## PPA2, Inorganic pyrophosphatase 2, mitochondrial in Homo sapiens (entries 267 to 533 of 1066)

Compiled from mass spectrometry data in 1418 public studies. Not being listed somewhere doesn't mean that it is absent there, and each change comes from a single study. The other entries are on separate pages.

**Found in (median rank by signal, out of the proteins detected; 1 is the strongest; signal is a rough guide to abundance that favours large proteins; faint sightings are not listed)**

patient-derived tumoroids	no. 930 of 6600 (1 study)
T-ALL cells	no. 800 of 4800 (2 studies, 670 to 920)
Jurkat cells	no. 860 of 5600 (19 studies, middle half 740 to 990)
pancreatic tumor	no. 820 of 5100 (4 studies, 600 to 1200)
92-1 cells	no. 620 of 2900 (1 study)
Caco-2 cells	no. 810 of 4900 (6 studies, 580 to 2000)
LGG275 astrocytoma cells	no. 840 of 5300 (1 study)
amniotic fluid cells	no. 600 of 2700 (1 study)
kidney tubulointerstitium	no. 960 of 6800 (1 study)
iPSC-derived midbrain dopaminergic neurons	no. 960 of 6800 (2 studies, 710 to 1200)
cultured adipocytes	no. 900 of 6000 (1 study)
paraganglioma	no. 680 of 3500 (1 study)
VM-Cub-1 cells	no. 570 of 2400 (1 study)
ovary	no. 700 of 3600 (2 studies, 670 to 740)
peripheral blood mononuclear cells	no. 900 of 5900 (5 studies, 610 to 2500)
urothelial cells	no. 1000 of 7500 (1 study)
LM2 cells	no. 1000 of 7400 (1 study)
H1944 cells	no. 610 of 2700 (1 study)
HEK293T cells (Homo sapiens with Severe acute respiratory syndrome coronavirus 2)	no. 860 of 5200 (1 study)
N/TERT keratinocytes	no. 820 of 4700 (1 study)
HPAF-II cells	no. 620 of 2700 (3 studies, 450 to 810)
glioblastoma primary cells	no. 670 of 3200 (1 study)
A673 cells	no. 920 of 5900 (2 studies, 920 to 930)
urothelial cells (Homo sapiens with BK polyomavirus)	no. 1000 of 7500 (1 study)
left atrial appendage	no. 560 of 2200 (1 study)
bronchial epithelial cells (Homo sapiens with Severe acute respiratory syndrome-related coronavirus)	no. 890 of 5400 (1 study)
A549 cells (Homo sapiens with Influenza B virus)	no. 880 of 5300 (1 study)
pancreatic ductal adenocarcinoma xenograft (Homo sapiens with Mus musculus)	no. 640 of 2800 (1 study)
CD3+ T cells	no. 680 of 3100 (1 study)
adrenal gland	no. 960 of 6300 (3 studies, 690 to 2000)
MelJuSo cells	no. 860 of 5000 (2 studies, 560 to 1200)
bone marrow leukemic blasts	no. 570 of 2200 (1 study)
MIA PaCa-2 cells	no. 870 of 5100 (13 studies, middle half 680 to 1200)
pancreas	no. 730 of 3600 (6 studies, 600 to 1300)
HCA2 fibroblasts	no. 540 of 2000 (1 study)
soleus muscle	no. 840 of 4700 (2 studies, 760 to 920)
KM12 cells	no. 910 of 5500 (2 studies, 540 to 1300)
anus	no. 630 of 2600 (1 study)
fibroblasts (Homo sapiens with human cytomegalovirus)	no. 1000 of 6600 (1 study)
prostate	no. 620 of 2500 (3 studies, 550 to 1200)
SK-MEL-147 cells	no. 1100 of 8000 (1 study)
A431 cells	no. 980 of 6200 (4 studies, 820 to 1100)
HEK293A cells	no. 830 of 4400 (1 study)
TEX cells	no. 1000 of 6800 (1 study)
THP-1 cells (Homo sapiens with Mycobacterium marinum)	no. 690 of 3100 (1 study)
iPSC-derived macrophages	no. 840 of 4500 (4 studies, 390 to 1800)
articular chondrocytes	no. 1100 of 7200 (1 study)
PANC-1 and stellate cell co-culture	no. 590 of 2200 (1 study)
monocytes	no. 680 of 2900 (4 studies, 460 to 990)
SKM-1 cells	no. 980 of 6000 (1 study)
EBC-1 cells	no. 890 of 5000 (2 studies, 700 to 1100)
cartilage chondrocytes	no. 700 of 3100 (1 study)
iPSC-derived neural stem cells	no. 490 of 1500 (1 study)
colorectal tumor	no. 800 of 4000 (5 studies, 490 to 1200)
CD8+ CAR-T cells	no. 1000 of 6400 (1 study)
colon submucosa/wall	no. 700 of 3000 (1 study)
bronchial epithelial cells (Homo sapiens with Severe acute respiratory syndrome coronavirus 2)	no. 940 of 5400 (1 study)
gingival epithelial cells	no. 440 of 1100 (1 study)
SET-2 cells	no. 1000 of 5900 (1 study)
epidermal keratinocytes	no. 710 of 2900 (3 studies, 670 to 890)
HEK293T cells	no. 940 of 5200 (47 studies, middle half 720 to 1300)
adipocytes	no. 800 of 3700 (2 studies, 750 to 840)
osteosarcoma cells	no. 1100 of 7100 (1 study)
H292 cells	no. 540 of 1700 (1 study)
colon	no. 860 of 4300 (9 studies, middle half 710 to 880)
interventricular septum	no. 970 of 5400 (1 study)
SU.86.86 cells	no. 1200 of 7900 (1 study)
Huh7 xenograft tumor (Homo sapiens with Mus musculus)	no. 870 of 4400 (1 study)
LNCaP AI cells	no. 1100 of 6700 (1 study)
MDA-MB-436 cells	no. 530 of 1600 (1 study)
head and neck squamous cell carcinoma tumor	no. 1300 of 9200 (1 study)
SW48 cells	no. 770 of 3400 (1 study)
osteoblasts	no. 1100 of 7100 (1 study)
OCI-AML3 cells	no. 950 of 5100 (2 studies, 750 to 1100)
HCCLM3 cells	no. 1000 of 5800 (1 study)
Ewing sarcoma xenograft tumors (Homo sapiens with Mus musculus)	no. 1000 of 5600 (1 study)
hepatic progenitor cells	no. 780 of 3400 (1 study)
brainstem	no. 850 of 4000 (1 study)
stem cell-derived cerebral organoids	no. 1000 of 5600 (1 study)
low-density neutrophils	no. 760 of 3200 (1 study)
iPSC-derived neuronal cells	no. 1200 of 7600 (1 study)
H460 cells	no. 930 of 4800 (2 studies, 830 to 1000)
OMM2.3 cells	no. 770 of 3300 (1 study)
B cells	no. 720 of 2900 (3 studies, 420 to 930)
Panc 10.05 cells	no. 1000 of 5500 (1 study)
dorsolateral prefrontal cortex	no. 720 of 2800 (1 study)
endothelial colony forming cells	no. 1200 of 8300 (1 study)
A549 cells	no. 1100 of 6200 (29 studies, middle half 870 to 1300)
DLD-1 cells	no. 880 of 4200 (8 studies, middle half 780 to 1100)
Ishikawa cells	no. 990 of 5400 (2 studies, 850 to 1100)
T-REx-293 cells	no. 1100 of 7100 (2 studies, 370 to 1900)
keratinocytes	no. 870 of 4100 (6 studies, 180 to 1600)
iris	no. 720 of 2800 (1 study)
SW480 cells	no. 1100 of 6900 (7 studies, 270 to 3000)
DU145 cells	no. 1100 of 6200 (2 studies, 400 to 1800)
umbilical vein endothelial cells	no. 890 of 4100 (6 studies, 480 to 2500)
CD8+ T cells	no. 670 of 2400 (4 studies, 270 to 1100)
AGS cells	no. 1000 of 5300 (3 studies, 820 to 1100)
Capan-2 cells	no. 680 of 2400 (3 studies, 270 to 980)
nasal epithelium ALI culture (Homo sapiens with Severe acute respiratory syndrome coronavirus 2)	no. 910 of 4300 (1 study)
SCC13 cells	no. 920 of 4400 (1 study)
nasal epithelium ALI culture	no. 910 of 4300 (1 study)
renal proximal tubular epithelial cells (Homo sapiens with BK polyomavirus)	no. 1200 of 7500 (1 study)
cardiac fibroblasts	no. 790 of 3200 (2 studies, 460 to 1100)
CD4+ T cells	no. 1000 of 5200 (4 studies, 660 to 1800)
iPSC-derived neural cells	no. 1300 of 8300 (1 study)
pancreatic tumor epithelium	no. 790 of 3200 (1 study)
olfactory mucosa	no. 820 of 3300 (1 study)
renal proximal tubular epithelial cells	no. 1200 of 7500 (1 study)
midbrain organoids	no. 940 of 4400 (2 studies, 930 to 940)
thoracic aorta	no. 1200 of 6800 (1 study)
Merkel cell carcinoma xenograft tumor (Homo sapiens with Mus musculus)	no. 1500 of 11000 (1 study)
cerebellar cortex	no. 550 of 1500 (1 study)
iPSC-derived midbrain progenitor cells	no. 1200 of 6700 (1 study)
NB1 cells	no. 1300 of 8300 (2 studies, 1100 to 1500)
HUVEC	no. 1100 of 6300 (6 studies, 420 to 1600)
pelvis	no. 1100 of 5400 (1 study)
luminal progenitor cells	no. 1100 of 5800 (1 study)
PSN1 cells	no. 1400 of 8900 (1 study)
OECM-1 cells	no. 1200 of 6700 (1 study)
U937 cells	no. 1100 of 5800 (5 studies, 900 to 1200)
astrocytes (Homo sapiens with Human immunodeficiency virus 1 with Severe acute respiratory syndrome coronavirus 2)	no. 1100 of 5600 (1 study)
A549-ACE2 cells	no. 1100 of 5700 (3 studies, 1100 to 1400)
cardiac organoids	no. 1100 of 5200 (2 studies, 580 to 1500)
hepatic stellate cells	no. 1200 of 6400 (1 study)
SK-N-SH cells (Homo sapiens with Severe acute respiratory syndrome coronavirus 2)	no. 1000 of 4600 (1 study)
hematopoietic stem cells	no. 870 of 3500 (1 study)
microglia	no. 1300 of 7200 (1 study)
ocular surface	no. 590 of 1600 (1 study)
trophectoderm-like cells	no. 1400 of 8600 (1 study)
SK-N-SH cells	no. 860 of 3300 (1 study)
HCT116 cells	no. 1100 of 5100 (34 studies, middle half 900 to 1300)
lung tumor	no. 1000 of 4700 (5 studies, 510 to 1500)
SUM159PT cells	no. 1100 of 5600 (5 studies, 800 to 3100)
KGN cells	no. 960 of 4100 (3 studies, 600 to 1000)
SH-SY5Y cells	no. 1300 of 7300 (14 studies, middle half 800 to 1700)
HFFF-TERT fibroblasts (Homo sapiens with Human betaherpesvirus 5)	no. 1300 of 7000 (2 studies, 880 to 1600)
iPSC-derived endothelial cells	no. 1200 of 6700 (1 study)
NCI-H23 cells	no. 1100 of 5400 (2 studies, 860 to 1400)
RS4;11 cells	no. 1200 of 5800 (1 study)
CD8+ T cell clones	no. 810 of 2800 (1 study)
H4 cells	no. 1100 of 5100 (1 study)
RKO cells	no. 1100 of 5200 (9 studies, middle half 910 to 1500)
tumor pericytes	no. 1100 of 5600 (1 study)
A549-ACE2 cells (Homo sapiens with Severe acute respiratory syndrome coronavirus 2)	no. 1100 of 5700 (3 studies, 1100 to 1400)
HEK293 cells	no. 1200 of 5900 (49 studies, middle half 830 to 1600)
iPSC-derived cardiomyocytes	no. 1000 of 4600 (8 studies, middle half 1000 to 1300)
pancreatic stroma	no. 1100 of 5300 (1 study)
RPMI-8226 cells	no. 1100 of 4900 (3 studies, 240 to 2400)
OV231 cells	no. 1300 of 7200 (1 study)
coronary artery endothelial cells	no. 950 of 3900 (4 studies, 230 to 1900)
stem cell-derived cardiomyocyte aggregates	no. 960 of 4000 (1 study)
brown adipocytes	no. 840 of 3100 (1 study)
MDA-MB-231 cells	no. 1000 of 4600 (36 studies, middle half 890 to 1400)
ALL-SIL cells	no. 880 of 3300 (1 study)
A549 cells (Homo sapiens with Severe acute respiratory syndrome coronavirus 2)	no. 980 of 4100 (4 studies, 500 to 1300)
SW1990 cells	no. 1300 of 7000 (1 study)
SUIT-2.028 cells	no. 640 of 1700 (1 study)
MDA-MB-468 cells	no. 1200 of 5600 (5 studies, 1100 to 1600)
RPE1 cells	no. 960 of 3800 (4 studies, 860 to 1100)
SK-N-SH cells (Homo sapiens with Japanese encephalitis virus)	no. 880 of 3200 (1 study)
thymus	no. 860 of 3100 (1 study)
JeKo-1 cells	no. 1200 of 5500 (1 study)
Huh1 cells	no. 1200 of 5900 (2 studies, 920 to 1500)
bone marrow mesenchymal stromal cells	no. 1100 of 4800 (2 studies, 920 to 1200)
liver sinusoidal endothelial cells	no. 1300 of 6800 (1 study)
astrocytes (Homo sapiens with Severe acute respiratory syndrome coronavirus 2)	no. 1200 of 5600 (1 study)
HSB-2 cells	no. 900 of 3300 (1 study)
testis	no. 1200 of 5700 (1 study)
A549 cells (Homo sapiens with Simian adenovirus Y25 with Severe acute respiratory syndrome coronavirus 2)	no. 1300 of 6400 (1 study)
ARPE-19 cells	no. 1300 of 6600 (2 studies)
SaOS-2 cells	no. 1200 of 5400 (2 studies, 860 to 1400)
H1299 cells	no. 1300 of 7300 (3 studies, 820 to 1600)
Panc-1 cells	no. 1200 of 5600 (8 studies, middle half 1000 to 1700)
neural progenitor cells	no. 1200 of 5700 (5 studies, 540 to 1600)
PEER cells	no. 920 of 3400 (1 study)
K562 cells	no. 1200 of 5900 (23 studies, middle half 760 to 1500)
blood neutrophils	no. 980 of 3800 (9 studies, middle half 840 to 1100)
platelets	no. 910 of 3300 (6 studies, 720 to 1500)
U-87 MG cells	no. 1400 of 7400 (3 studies, 680 to 1600)
SK-N-SH cells (Homo sapiens with West Nile virus)	no. 900 of 3200 (1 study)
BxPC-3 cells	no. 920 of 3300 (3 studies, 920 to 1100)
vertebra	no. 1200 of 5700 (1 study)
lung	no. 930 of 3400 (9 studies, middle half 860 to 1400)
A549 cells (Homo sapiens with Human adenovirus C serotype 5)	no. 1200 of 5600 (1 study)
cortical organoids	no. 1100 of 4900 (4 studies, 1000 to 1800)
UPMD2 cells	no. 900 of 3200 (1 study)
HPNE cells	no. 1100 of 4900 (1 study)
cervical squamous cell carcinoma cells	no. 1300 of 6300 (1 study)
NCI-H1568 cells	no. 1400 of 7200 (1 study)
sperm	no. 930 of 3300 (8 studies, middle half 880 to 1100)
HPB-ALL cells	no. 930 of 3200 (1 study)
white matter	no. 1200 of 5200 (2 studies, 640 to 1700)
skin	no. 810 of 2400 (12 studies, middle half 510 to 910)
placenta barrier model	no. 1400 of 7000 (1 study)
tubulointerstitium	no. 590 of 1300 (1 study)
CFPAC-1 cells	no. 770 of 2200 (2 studies, 730 to 820)
telencephalic organoids	no. 1300 of 5900 (1 study)
KARPAS-45 cells	no. 960 of 3400 (1 study)
CuFi-5 cells	no. 1000 of 3700 (1 study)
T cells	no. 960 of 3300 (6 studies, 360 to 1400)
Tig120 fibroblasts	no. 980 of 3500 (1 study)
KG-1 cells	no. 1300 of 6000 (1 study)
HL-60 cells	no. 1100 of 4600 (6 studies, 460 to 1900)
MOLT-4 cells	no. 1200 of 5600 (2 studies, 1000 to 1500)
Expi293F cells	no. 980 of 3400 (1 study)
monocyte-derived mature dendritic cells (Homo sapiens with Human alphaherpesvirus 1)	no. 1000 of 3900 (1 study)
Caco-2 cells (Homo sapiens with Severe acute respiratory syndrome coronavirus 2)	no. 1200 of 5100 (4 studies, 900 to 1300)
muscle-tendon tissue	no. 920 of 3000 (1 study)
HPAC cells	no. 830 of 2400 (3 studies, 560 to 870)
MOLT-16 cells	no. 980 of 3400 (1 study)
patient-derived glioblastoma cells	no. 1100 of 4100 (1 study)
monocyte-derived dendritic cells	no. 780 of 2100 (1 study)
HaCaT cells	no. 1100 of 3900 (7 studies, 520 to 1400)
astrocytes	no. 1100 of 4000 (3 studies, 890 to 1300)
iPSC-derived dopaminergic neurons	no. 1600 of 8800 (1 study)
SKOV3-IP1 cells	no. 1400 of 6300 (1 study)
TT cells	no. 1500 of 8100 (1 study)
CCRF-CEM cells	no. 1000 of 3600 (1 study)
neuroepithelial stem cells	no. 980 of 3200 (1 study)
neutrophils	no. 920 of 2900 (5 studies, 370 to 1400)
mature monocyte-derived dendritic cells	no. 1100 of 3800 (1 study)
HaCaT cells (Homo sapiens with Human alphaherpesvirus 1)	no. 1300 of 5800 (1 study)
SW1710 cells	no. 870 of 2500 (1 study)
nasal mucosa	no. 860 of 2400 (2 studies, 570 to 1100)
HFF-1 cells (Homo sapiens with Human betaherpesvirus 5)	no. 1200 of 5100 (1 study)
rectal cancer	no. 1100 of 4000 (1 study)
monocyte-derived mature dendritic cells	no. 1100 of 3900 (1 study)
HepG2 cells	no. 1400 of 6200 (19 studies, middle half 960 to 1700)
teratoma	no. 1000 of 3400 (1 study)
Patu-T cells	no. 920 of 2800 (1 study)
monocyte-derived mature dendritic cells (Homo sapiens with Human alphaherpesvirus 2)	no. 1100 of 3900 (1 study)
ascending colon	no. 830 of 2300 (1 study)
cerebellum	no. 1100 of 3700 (5 studies, 560 to 1200)
T24 cells	no. 1300 of 5700 (3 studies, 1200 to 1500)
activated CD4+ T cells	no. 1000 of 3400 (1 study)
endometrial organoids	no. 570 of 1100 (1 study)
cancer-associated fibroblasts	no. 1500 of 6700 (2 studies, 1100 to 1800)
OCI-Ly1 cells	no. 1600 of 7900 (1 study)
A375 cells	no. 1400 of 5900 (14 studies, middle half 1200 to 1600)
SiHa cells (Homo sapiens with Human papillomavirus type 16)	no. 1100 of 3900 (1 study)
cerebral organoids	no. 1300 of 5400 (9 studies, middle half 1100 to 1500)
SK-MEL-2 cells	no. 1400 of 6600 (1 study)
skin-derived mast cells	no. 1100 of 4100 (1 study)
U251 cells	no. 1300 of 5400 (3 studies, 1200 to 2400)
NB4 cells	no. 1300 of 4900 (2 studies, 1100 to 1400)
umbilical cord blood	no. 840 of 2200 (1 study)
GSC456 glioblastoma stem cells	no. 1500 of 7000 (1 study)
synovial membrane	no. 1500 of 7000 (1 study)
cholangiocytes	no. 1600 of 7500 (1 study)
mature monocyte-derived dendritic cells (Homo sapiens with human herpesvirus 2)	no. 1100 of 3800 (1 study)
glioblastoma cells	no. 1300 of 5000 (6 studies, 870 to 2300)
ACH-3P cells	no. 920 of 2600 (1 study)
143B cells	no. 1200 of 4500 (1 study)
BT12 cells	no. 880 of 2400 (1 study)
intestine	no. 840 of 2200 (1 study)
HepAD38 cells	no. 1200 of 4400 (1 study)
MUTZ-3 cells	no. 1200 of 4200 (1 study)
ACHN cells	no. 1100 of 3400 (1 study)
meningioma	no. 850 of 2100 (1 study)
SK-N-BE(2)-C cells	no. 1300 of 4700 (1 study)
cerebral cortex	no. 1400 of 5500 (4 studies, 1200 to 1700)
Ewing sarcoma cells	no. 1600 of 7300 (1 study)
bone marrow reticulocytes	no. 770 of 1700 (1 study)
medulla oblongata	no. 1000 of 2900 (1 study)
OSU-CLL cells	no. 540 of 840 (1 study)
tear fluid	no. 960 of 2700 (6 studies, 370 to 1300)